AMBP (Protein AMBP) in Gallus gallus

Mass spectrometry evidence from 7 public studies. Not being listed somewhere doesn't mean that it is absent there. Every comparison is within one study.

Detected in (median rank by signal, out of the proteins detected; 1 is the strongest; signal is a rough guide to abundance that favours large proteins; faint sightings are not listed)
• blood plasma [rank 69 of 410 (2 studies, 22 to 120)]
• liver [rank 1500 of 5300 (1 study)]
• brain [rank 3500 of 6300 (1 study)]
• bursa of Fabricius (Gallus gallus with Reticuloendotheliosis virus) [rank 3500 of 5600 (1 study)]

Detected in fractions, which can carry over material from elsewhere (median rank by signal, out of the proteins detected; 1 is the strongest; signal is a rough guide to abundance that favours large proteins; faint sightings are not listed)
• egg yolk, extracellular vesicles [rank 89 of 490 (1 study)]

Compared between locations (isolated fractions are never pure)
• Gallus gallus embryo cells | migrasomes (collagen) vs cell body | 1.9x higher (n=3)